Glycine max GLYMA_16G043400 (Apyrase)

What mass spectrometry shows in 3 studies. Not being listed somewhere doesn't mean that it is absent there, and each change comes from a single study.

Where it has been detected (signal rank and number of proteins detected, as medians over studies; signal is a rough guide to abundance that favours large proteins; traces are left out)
  leaf (Glycine max with Tetranychus urticae)	#520 of 840 (1 study)
  leaf	#1000 of 1800 (3 studies, 330 to 1900)

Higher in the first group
  first trifoliate leaves of soybean (Williams 82) seedlings grown hydroponically; low phosphate vs high phosphate: 2.3-fold (n=3)

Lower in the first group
  leaves of soybean plants (Glycine max); Tetranychus urticae infestation (21 days) vs not infested: 2.4-fold (n=3)